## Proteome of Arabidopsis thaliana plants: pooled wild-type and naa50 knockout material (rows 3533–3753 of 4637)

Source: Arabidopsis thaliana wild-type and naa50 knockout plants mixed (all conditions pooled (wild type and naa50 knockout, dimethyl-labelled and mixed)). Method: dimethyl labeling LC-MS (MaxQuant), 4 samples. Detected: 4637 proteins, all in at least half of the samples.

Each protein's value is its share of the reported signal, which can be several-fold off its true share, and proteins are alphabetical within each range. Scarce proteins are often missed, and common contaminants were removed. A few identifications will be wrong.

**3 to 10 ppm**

| gene | accession | description |
| --- | --- | --- |
| AAO | Q8LPL3 | L-ascorbate oxidase |
| ABCB19 | Q9LJX0 | ABC transporter B family member 19 |
| ABCG34/ABCG39 | Q7PC87 | ABC transporter G family member 34 |
| ADF2 | Q39251 | Actin-depolymerizing factor 2 |
| ALA1 | P98204 | Phospholipid-transporting ATPase 1 |
| ALA11 | Q9SAF5 | Probable phospholipid-transporting ATPase 11 |
| ARL8B | Q93Y31 | ADP-ribosylation factor-like protein 8b |
| ARP2 | P22738 | Large ribosomal subunit protein uL3y |
| ARP7 | Q8L4Y5 | Actin-related protein 7 |
| AT1G05250.1 | AT1G05250.1 | peroxidase 2 |
| At1g06900 | F4HNU6 | Nardilysin-like |
| At1g07080 | AT1G07080 | At1g07080/F10K1_15 |
| At1g11330 | Q9SXB8 | G-type lectin S-receptor-like serine/threonine-protein kinase At1g11330 |
| At1g13730 | AT1G13730 | At1g13730 |
| At1g20050 | O48962 | Probable 3-beta-hydroxysteroid-Delta(8),Delta(7)-isomerase |
| At1g22200 | AT1G22200 | Endoplasmic reticulum vesicle transporter protein |
| At1g22630 | AT1G22630 | Uncharacterized protein |
| At1g24610 | AT1G24610 | (thale cress) hypothetical protein |
| At1g27190 | O04567 | Probable inactive receptor kinase At1g27190 |
| At1g28680 | AT1G28680 | (thale cress) hypothetical protein |
| At1g29530 | AT1G29530 | At1g29530 |
| At1g31130 | AT1G31130 | Polyadenylate-binding protein 1-B-binding protein |
| At1g36280 | AT1G36280 | Adenylosuccinate lyase |
| At1g44820 | AT1G44820 | At1g44820 |
| At1g48090 | AT1G48090 | Calcium-dependent lipid-binding family protein |
| At1g48210 | AT1G48210 | Protein kinase superfamily protein |
| At1g59600 | AT1G59600 | ZCW7 |
| At1g59960 | AT1G59960 | NADP-dependent oxidoreductase domain-containing protein |
| At1g64330 | AT1G64330 | At1g64330 |
| At1g69340 | AT1G69340 | (thale cress) hypothetical protein |
| At1g73180 | AT1G73180 | Eukaryotic translation initiation factor 2A |
| At1g77710 | Q9CA23 | Ubiquitin-fold modifier 1 |
| At2g15860 | AT2G15860 | DUF7798 domain-containing protein |
| At2g16460 | AT2G16460 | Uncharacterized protein |
| At2g24580 | Q9SJA7 | Probable sarcosine oxidase |
| At2g25280 | AT2G25280 | Protein MEMO1 |
| At2g25910 | AT2G25910 | 3'-5' exonuclease domain-containing protein / K homology domain-containing protein / KH domain-containing protein |
| At2g30170 | O64730 | Probable protein phosphatase 2C 26 |
| At2g33410 | AT2G33410 | RNA-binding glycine-rich protein D2 |
| AT2G34510.1 | AT2G34510.1 |  |
| At2g42710 | AT2G42710 | Uncharacterized protein At2g42710 |
| AT2G47960.1 | AT2G47960.1 |  |
| At3g02900 | AT3G02900 | Low-density receptor-like protein |
| At3g03590 | AT3G03590 | DM2 domain-containing protein |
| At3g05727 | Q56XB0 | Defensin-like protein 204 |
| At3g07030 | AT3G07030 | Alba DNA/RNA-binding protein |
| At3g07170 | AT3G07170 | AT3G07170 protein |
| At3g07470 | AT3G07470 | DUF538 family protein |
| At3g07568 | AT3G07568 | (thale cress) hypothetical protein |
| At3g08760 | AT3G08760 | ATSIK |
| At3g08930 | Q9SR93 | LIMR family protein At3g08930 |
| At3g09210 | AT3G09210 | plastid transcriptionally active 13 |
| AT3G12480.1 | AT3G12480.1 | nuclear factor Y, subunit C11 |
| At3g14220 | Q9LJP2 | GDSL esterase/lipase At3g14220 |
| At3g18410/At1g49140 | Q94C12 | NADH dehydrogenase [ubiquinone] 1 beta subcomplex subunit 10-B |
| At3g18430 | AT3G18430 | Calcineurin b subunit (Protein phosphatase 2b regulatory subunit)-like protein |
| At3g22520 | AT3G22520 | DUF7081 domain-containing protein |
| At3g25150 | AT3G25150 | AT3g25150/MJL12_9 |
| At3g25545 | AT3G25545 | AT3g25550/MWL2_17 |
| At3g26085 | AT3G26085 | CAAX amino terminal protease family protein |
| At3g26560 | Q38953 | Probable pre-mRNA-splicing factor ATP-dependent RNA helicase DEAH5 |
| At3g44380 | AT3G44380 | Water stress and hypersensitive response domain-containing protein |
| At3g47630 | AT3G47630 | Phosphatidate cytidylyltransferase, mitochondrial |
| AT3G51610.1 | AT3G51610.1 | NO PRIMEXINE AND PLASMA MEMBRANE UNDULATION |
| At3g62240 | AT3G62240 | Putative zinc-finger protein |
| At3g62550 | AT3G62550 | Adenine nucleotide alpha hydrolases-like superfamily protein |
| At4g00090 | AT4G00090 | AT4g00090/F6N15_8 |
| At4g01037 | A0MFS5 | Protein WHAT'S THIS FACTOR 1 homolog, chloroplastic |
| AT4G02120.3 | AT4G02120.3 |  |
| At4g02860 | AT4G02860 | D-amino acid racemase2 |
| At4g06599 | Q8W3M6 | Ubiquitin-like domain-containing CTD phosphatase |
| At4g08520 | Q8H1F4 | Coatomer subunit zeta-3 |
| At4g15390 | AT4G15390 | HSR201 like protein |
| At4g17270 | Q9M0M4 | Putative MO25-like protein At4g17270 |
| At4g23730 | AT4G23730 | glucose-6-phosphate 1-epimerase |
| At4g24340 | AT4G24340 | At4g24340 |
| At4g29490 | AT4G29490 | Xaa-Pro dipeptidase |
| AT4G29520.1 | AT4G29520.1 |  |
| At4g39880 | AT4G39880 | Large ribosomal subunit protein uL23m |
| At5g03345 | Q2HIM5 | Membrane magnesium transporter |
| At5g03460 | AT5G03460 | (thale cress) hypothetical protein |
| At5g04440 | AT5G04440 | (thale cress) hypothetical protein |
| At5g13210 | AT5G13210 | AT5g13210/T31B5_30 |
| AT5G16280.2 | AT5G16280.2 |  |
| At5g16590 | Q9FMD7 | Probable inactive receptor kinase At5g16590 |
| At5g16930 | AT5G16930 | AAA+ ATPase domain-containing protein |
| At5g17670 | AT5G17670 | GPI inositol-deacylase |
| At5g19050 | AT5G19050 | Uncharacterized protein |
| At5g19150 | Q94AF2 | ATP-dependent (S)-NAD(P)H-hydrate dehydratase |
| At5g20970 | AT5G20970 | HSP20-like chaperones superfamily protein |
| At5g27390 | AT5G27390 | PsbP C-terminal domain-containing protein |
| At5g44720 | AT5G44720 | (thale cress) hypothetical protein |
| At5g44730 | AT5G44730 | (thale cress) hypothetical protein |
| At5g49470 | AT5G49470 | non-specific serine/threonine protein kinase |
| At5g52960 | AT5G52960 | (thale cress) hypothetical protein |
| At5g57040 | AT5G57040 | VOC domain-containing protein |
| At5g59870 | Q9FJE8 | Probable histone H2A.7 |
| AT5G64670.1 | AT5G64670.1 |  |
| AT5G65760.1 | AT5G65760.1 |  |
| AT5G66200.1 | AT5G66200.1 | armadillo repeat only 2 |
| ATJ2 | P42825 | Chaperone protein dnaJ 2 |
| AVT6A | Q9LI61 | Amino acid transporter AVT6A |
| AXR4 | Q9FZ33 | Protein AUXIN RESPONSE 4 |
| B''ALPHA/B''EPSILON | Q9XGR4 | Serine/threonine protein phosphatase 2A regulatory subunit B''alpha |
| B'DELTA | Q9ZQY6 | Serine/threonine protein phosphatase 2A 55 kDa regulatory subunit B' delta isoform |
| BASS4 | F4IZC4 | Probable sodium/metabolite cotransporter BASS4, chloroplastic |
| BGLU16 | Q9M1D0 | Beta-glucosidase 16 |
| BIG2 | Q9LZX8 | Brefeldin A-inhibited guanine nucleotide-exchange protein 2 |
| BSK2 | Q9LS26 | Serine/threonine-protein kinase BSK2 |
| BT1 | Q9SUV1 | Adenine nucleotide transporter BT1, chloroplastic/mitochondrial |
| C/VIF1 | F4HWQ8 | Cell wall / vacuolar inhibitor of fructosidase 1 |
| CASP | Q9LS42 | Protein CASP |
| CESA3 | Q941L0 | Cellulose synthase A catalytic subunit 3 [UDP-forming] |
| CGL160 | O82279 | Protein CONSERVED ONLY IN THE GREEN LINEAGE 160, chloroplastic |
| CHS | P13114 | Chalcone synthase |
| CKL7/CKL9/CKL11/… | Q9FFH8 | Casein kinase 1-like protein 7 |
| CLPS3 | Q9SR06 | Protein CLP1 homolog |
| COG3 | F4HQ84 | Conserved oligomeric Golgi complex subunit 3 |
| COG5 | Q9C9V9 | Conserved oligomeric Golgi complex subunit 5 |
| COG6 | Q6NMI3 | Conserved oligomeric Golgi complex subunit 6 |
| CPK11 | Q39016 | Calcium-dependent protein kinase 11 |
| CPSF160 | Q9FGR0 | Cleavage and polyadenylation specificity factor subunit 1 |
| CRK17 | Q8L710 | Cysteine-rich receptor-like protein kinase 17 |
| CRWN4/BCAT5 | Q9FLH0 | Protein CROWDED NUCLEI 4 |
| CSI1 | F4IIM1 | Protein CELLULOSE SYNTHASE INTERACTIVE 1 |
| CSN4 | Q8L5U0 | COP9 signalosome complex subunit 4 |
| CYP71B23 | Q9LTM0 | Cytochrome P450 71B23 |
| DCL | Q9C642 | Protein DCL homolog, chloroplastic |
| DEK2 | Q84JB7 | DEK domain-containing chromatin-associated protein 2 |
| DFRA | P51102 | Dihydroflavonol 4-reductase |
| DTX35 | F4JTB3 | Protein DETOXIFICATION 35 |
| ECR1 | O65041 | NEDD8-activating enzyme E1 catalytic subunit |
| EHD1 | Q94CF0 | EH domain-containing protein 1 |
| EMB2750 | Q9SQU6 | Pentatricopeptide repeat-containing protein At3g06430, chloroplastic |
| FMOGS-OX5 | A8MRX0 | Flavin-containing monooxygenase FMO GS-OX5 |
| FTSHI2 | A8MPR5 | Probable inactive ATP-dependent zinc metalloprotease FTSHI 2, chloroplastic |
| GAE6 | Q9LIS3 | UDP-glucuronate 4-epimerase 6 |
| GB1 | P49177 | Guanine nucleotide-binding protein subunit beta |
| GGH3 | Q9ZV85 | Probable gamma-glutamyl hydrolase 3 |
| GGP3 | Q9M0A5 | Gamma-glutamyl peptidase 3 |
| HIPP25 | O49613 | Heavy metal-associated isoprenylated plant protein 25 |
| HXK3 | Q9LPS1 | Hexokinase-3 |
| IPK2a | Q9LY23 | Inositol polyphosphate multikinase alpha |
| ISA1 | O04196 | Isoamylase 1, chloroplastic |
| ITPK1 | Q9SBA5 | Inositol-tetrakisphosphate 1-kinase 1 |
| KAKU4 | Q949W6 | Protein KAKU4 |
| KEU | Q9C5X3 | SNARE-interacting protein KEULE |
| KIN11 | P92958 | SNF1-related protein kinase catalytic subunit alpha KIN11 |
| KO | Q93ZB2 | Ent-kaurene oxidase, chloroplastic |
| KPHMT2 | Q9M315 | 3-methyl-2-oxobutanoate hydroxymethyltransferase 2, mitochondrial |
| LARP1A | Q940X9 | La-related protein 1A |
| LIG1 | Q42572 | DNA ligase 1 |
| LPCAT1 | F4IDU4 | Lysophospholipid acyltransferase 1 |
| LUH | O48847 | Transcriptional corepressor LEUNIG_HOMOLOG |
| MEBL | Q8LPT3 | Membrane protein of ER body-like protein |
| MIND1 | Q9MBA2 | Septum site-determining protein minD homolog, chloroplastic |
| MLP329 | Q9ZVF2 | MLP-like protein 329 |
| MOS1 | Q9SB63 | Protein MODIFIER OF SNC1 1 |
| MOT2 | Q0WP36 | Molybdate transporter 2 |
| MSI2 | O22468 | WD-40 repeat-containing protein MSI2 |
| MTERF4 | Q9ZT96 | Transcription termination factor MTERF4, chloroplastic |
| NADK2 | Q9C5W3 | NAD kinase 2, chloroplastic |
| NANA | Q9LTW4 | Aspartic proteinase NANA, chloroplast |
| NDT1 | O22261 | Nicotinamide adenine dinucleotide transporter 1, chloroplastic |
| NPC1 | Q8L7Y9 | Non-specific phospholipase C1 |
| NUDT1 | Q9CA40 | Nudix hydrolase 1 |
| NUDT2 | Q94B74 | Nudix hydrolase 2 |
| NUP85 | Q8RXH2 | Nuclear pore complex protein NUP85 |
| NUP96 | Q8LLD0 | Nuclear pore complex protein NUP96 |
| OEP61 | B7ZWR6 | Outer envelope protein 61 |
| OHP1 | O81208 | Light-harvesting complex-like protein OHP1, chloroplastic |
| OR | Q9FKF4 | Protein ORANGE, chloroplastic |
| OTU1 | Q8LG98 | OVARIAN TUMOR DOMAIN-containing deubiquitinating enzyme 1 |
| PAM71-HL | Q9T0H9 | Protein PAM71-homolog, chloroplastic |
| PATL6 | Q9SCU1 | Patellin-6 |
| PCNA2 | Q9ZW35 | Proliferating cell nuclear antigen 2 |
| PCR1 | Q9LQU2 | Protein PLANT CADMIUM RESISTANCE 1 |
| PDE338 | Q9M9H4 | Protein PIGMENT DEFECTIVE 338, chloroplastic |
| PER16 | Q96518 | Peroxidase 16 |
| PES2 | Q9LW26 | Phytyl ester synthase 2, chloroplastic |
| PIRL4 | Q9SVW8 | Plant intracellular Ras-group-related LRR protein 4 |
| PMD1 | Q9LXR8 | Peroxisomal and mitochondrial division factor 1 |
| PMP22 | Q9ZS51 | Peroxisomal membrane protein PMP22 |
| PRF1 | Q42449 | Profilin-1 |
| PRORP1 | Q66GI4 | Proteinaceous RNase P 1, chloroplastic/mitochondrial |
| PTAC12 | F4IHY7 | Protein PLASTID TRANSCRIPTIONALLY ACTIVE 12, chloroplastic |
| PUMPKIN | Q9LSA9 | Uridylate kinase PUMPKIN, chloroplastic |
| PYD2 | Q9FMP3 | Dihydropyrimidinase |
| PYL1 | Q8VZS8 | Abscisic acid receptor PYL1 |
| PYRR | Q9STY4 | Riboflavin biosynthesis protein PYRR, chloroplastic |
| RABA1G | Q9LK99 | Ras-related protein RABA1g |
| RANGAP2 | Q9M651 | RAN GTPase-activating protein 2 |
| RE/RER1 | B9DFK5 | Protein RETICULATA, chloroplastic |
| RH11 | Q8LA13 | DEAD-box ATP-dependent RNA helicase 11 |
| RH50 | Q8GUG7 | DEAD-box ATP-dependent RNA helicase 50 |
| RH52 | Q9M2F9 | DEAD-box ATP-dependent RNA helicase 52 |
| RH8 | Q8RXK6 | DEAD-box ATP-dependent RNA helicase 8 |
| RIBA2 | Q6NLQ7 | Monofunctional riboflavin biosynthesis protein RIBA 2, chloroplastic |
| RPH1 | Q9ZU82 | Protein RESISTANCE TO PHYTOPHTHORA 1, chloroplastic |
| RPT4A | Q9SEI3 | 26S proteasome regulatory subunit 10B homolog A |
| SAR1B | Q01474 | Small COPII coat GTPase SAR1B |
| SAT5 | Q42538 | Serine acetyltransferase 5 |
| SBT3.5 | Q9MAP7 | Subtilisin-like protease SBT3.5 |
| SCC3 | O82265 | Sister-chromatid cohesion protein 3 |
| SCP2 | Q9FMN0 | Sterol carrier protein 2 |
| SCPL9 | O64811 | Serine carboxypeptidase-like 9 |
| SEC24B | Q9M291 | Protein transport protein SEC24 B |
| SOT18 | Q9C9C9 | Cytosolic sulfotransferase 18 |
| SPK1 | Q8SAB7 | Guanine nucleotide exchange factor SPIKE 1 |
| SRP19 | Q943Z6 | Signal recognition particle 19 kDa protein |
| SSL3 | Q8VWF6 | Protein STRICTOSIDINE SYNTHASE-LIKE 3 |
| SUN1 | Q9FF75 | SUN domain-containing protein 1 |
| TATC | Q9SJV5 | Sec-independent protein translocase protein TATC, chloroplastic |
| TH2 | F4KFT7 | Bifunctional TH2 protein, mitochondrial |
| TIM13 | Q9XH48 | Mitochondrial import inner membrane translocase subunit TIM13 |
| TMN11 | Q9FYQ8 | Transmembrane 9 superfamily member 11 |
| TPS9 | Q9LRA7 | Probable alpha,alpha-trehalose-phosphate synthase [UDP-forming] 9 |
| U2AF65A | O23212 | Splicing factor U2af large subunit A |
| UPF2 | F4IUX6 | Regulator of nonsense transcripts UPF2 |
| UROS | O48721 | Uroporphyrinogen-III synthase, chloroplastic |
| VPS53 | Q0WQF4 | Vacuolar protein sorting-associated protein 53 A |